# Drosophila melanogaster p24-1, P24-related-1, isoform A

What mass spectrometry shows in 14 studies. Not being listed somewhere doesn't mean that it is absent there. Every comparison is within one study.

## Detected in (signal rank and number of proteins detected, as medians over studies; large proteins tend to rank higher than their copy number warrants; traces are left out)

  male accessory gland | no. 210 of 1500 (1 study)
  prepupa | no. 580 of 6900 (1 study)
  larva | no. 1300 of 5100 (2 studies, 760 to 1900)
  female reproductive tract | no. 940 of 1700 (1 study)
  flight muscle | no. 1100 of 2200 (1 study)
  head | no. 2000 of 5300 (3 studies, 1400 to 2300)
  S2R+ cells | no. 2500 of 4200 (1 study)
  testis | no. 3300 of 5700 (1 study)

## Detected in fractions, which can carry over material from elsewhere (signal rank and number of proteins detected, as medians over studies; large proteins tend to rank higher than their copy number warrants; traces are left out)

  L2-4 cells, final pellet | no. 730 of 3300 (1 study)
  L2-4 cells, membranes | no. 900 of 3900 (1 study)
  L2-4 cells, soluble nuclear extract | no. 1000 of 3800 (1 study)
  Kc167 cells, nucleus | no. 990 of 3600 (1 study)
  S2 cells, lipid droplets | no. 1100 of 4100 (1 study)

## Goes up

  P. entomophila infection (6 h) vs uninfected, in dissected guts of adult male Drosophila melanogaster: 1.7-fold (n=5)
  P. entomophila infection (16 h) vs uninfected, in dissected guts of adult male Drosophila melanogaster: 1.9-fold (n=5)
  P. entomophila infection (16 h) vs uninfected, in dissected guts of adult female Drosophila melanogaster: 2-fold (n=5)
  salm knockdown vs wild type, in indirect flight muscles of adult Drosophila melanogaster: 2.6-fold (n=2)